# Clostridioides difficile CD630_19720, Peptidase, M20A family

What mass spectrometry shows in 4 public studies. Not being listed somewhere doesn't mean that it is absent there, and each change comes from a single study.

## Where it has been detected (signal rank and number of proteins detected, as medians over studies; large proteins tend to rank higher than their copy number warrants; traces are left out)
- cultured cells  #550 of 1600 (3 studies, 440 to 1100)
- cultured cells (Clostridioides difficile with Agathobacter rectalis)  #590 of 1700 (1 study)

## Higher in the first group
- co-culture with Agathobacter rectalis vs mono-culture [Clostridioides difficile 630 grown anaerobically in mGAM medium]: 2.4-fold (n=4)
- spores vs vegetative cells [spores of Clostridioides difficile 630 vs vegetative cells of Clostridioides difficile 630 grown in culture]: 19-fold (n=3)